**Canis lupus KNG1 (Kininogen 1)**

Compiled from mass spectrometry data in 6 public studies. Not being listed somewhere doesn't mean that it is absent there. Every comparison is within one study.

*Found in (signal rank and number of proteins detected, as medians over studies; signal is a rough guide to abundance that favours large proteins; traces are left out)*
- cerebrospinal fluid; rank 35 of 1000 (1 study)
- blood plasma; rank 20 of 220 (1 study)
- mammary tumor; rank 230 of 2000 (1 study)

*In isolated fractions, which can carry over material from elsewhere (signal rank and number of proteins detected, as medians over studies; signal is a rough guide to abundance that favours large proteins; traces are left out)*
- cerebrospinal fluid, depleted of abundant proteins; rank 29 of 1100 (1 study)
- cerebrospinal fluid, SEC fraction 5; rank 58 of 1200 (1 study)
- cerebrospinal fluid, extracellular vesicles; rank 71 of 1300 (1 study)
- blood serum, depleted of abundant proteins; rank 40 of 370 (1 study)
- cerebrospinal fluid, SEC fraction 4; rank 95 of 1100 (1 study)
- distal colon, mucus; rank 690 of 3600 (1 study)
- proximal colon, mucus; rank 720 of 3200 (1 study)

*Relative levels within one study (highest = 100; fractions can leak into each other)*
- fractions of cerebrospinal fluid: depleted of abundant proteins 100, whole 80, SEC fraction 5 35, extracellular vesicles 29, down to SEC fraction 4 22

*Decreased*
- complicated babesiosis vs healthy [serum of domestic dogs]: 1.5× (n=14)

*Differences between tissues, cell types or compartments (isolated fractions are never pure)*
- SEC fraction 3 (EV-enriched) vs intact CSF [pooled cerebrospinal fluid from dogs]: 2.7× lower (n=3)